Title: Amino acids in human peritoneal fluid from women without endometriosis

Peritoneal fluid was aspirated at the start of laparoscopy from women of reproductive age who were operated on for ovarian cysts, pelvic pain or infertility and had no visible endometriosis. Amino acids were quantified with a targeted kit that uses isotope-labelled internal standards and derivatization.

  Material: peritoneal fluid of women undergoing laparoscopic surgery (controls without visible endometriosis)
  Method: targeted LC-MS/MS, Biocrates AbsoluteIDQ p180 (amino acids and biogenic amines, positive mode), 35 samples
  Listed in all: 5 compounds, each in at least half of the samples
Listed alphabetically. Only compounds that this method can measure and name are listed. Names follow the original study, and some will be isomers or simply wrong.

  Phenylalanine
  Proline
  Tryptophan
  Tyrosine
  Valine

Only five amino acids, all essential or aromatic except proline, are reported here, so this is a small, preselected part of the kit's amino acid and biogenic amine panel. The entries are not ordered by amount.